## Compounds identified in raw Brussels sprout (Brassica oleracea) ethanol extract by LC-MS/MS

Raw Brussels sprouts, the axillary buds of a cabbage cultivar, were extracted in ethanol following a standardized food metabolomics protocol. The extract was separated by reversed-phase liquid chromatography and analysed by high-resolution tandem mass spectrometry in positive ion mode. Compounds were named by matching their fragment spectra to reference libraries, so only a small fraction of the food's metabolites receive a name.

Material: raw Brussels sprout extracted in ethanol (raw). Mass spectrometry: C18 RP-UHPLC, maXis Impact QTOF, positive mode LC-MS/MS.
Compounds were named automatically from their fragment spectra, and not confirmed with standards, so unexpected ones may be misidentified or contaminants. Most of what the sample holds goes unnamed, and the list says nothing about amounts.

Adenine; Glycerophosphocholine; Histidine; Indolylmethyl glucosinolate; Riboflavin; Tryptophan; Tyrosine.

Indolylmethyl glucosinolate (glucobrassicin) is a sulfur-containing defence compound typical of cabbage-family vegetables, and it is the breakdown precursor of indole-3-carbinol. The other identifications are common primary metabolites, including aromatic amino acids, a nucleobase and riboflavin.